Major urinary protein 11 (Mup11) in Mus musculus

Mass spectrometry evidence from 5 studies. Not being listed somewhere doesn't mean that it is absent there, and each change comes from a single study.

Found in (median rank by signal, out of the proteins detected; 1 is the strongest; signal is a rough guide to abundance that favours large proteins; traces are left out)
feces | #57 of 140 (1 study)
feces (microbial community with Mus musculus) | #110 of 310 (1 study)
aorta | #970 of 1900 (1 study)
muscle | #1900 of 3500 (1 study)
striatum | #5200 of 7800 (1 study)

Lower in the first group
young plasma sEV injection vs PBS injection — kidney of 21-month-old male C57BL/6J mice — 1.5x (n=4)